ZEAMMB73_Zm00001d035901 60S ribosomal protein L9, Zea mays

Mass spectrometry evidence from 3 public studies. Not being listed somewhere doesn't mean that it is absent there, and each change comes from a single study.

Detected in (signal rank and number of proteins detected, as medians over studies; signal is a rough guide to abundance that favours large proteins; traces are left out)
callus: no. 740 of 1100 (1 study)
embryo: no. 960 of 1700 (1 study)

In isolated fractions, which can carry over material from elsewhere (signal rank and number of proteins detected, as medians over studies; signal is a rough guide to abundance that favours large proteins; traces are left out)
leaf, depleted of abundant proteins: no. 200 of 2100 (1 study)
root, soluble fraction: no. 170 of 1100 (1 study)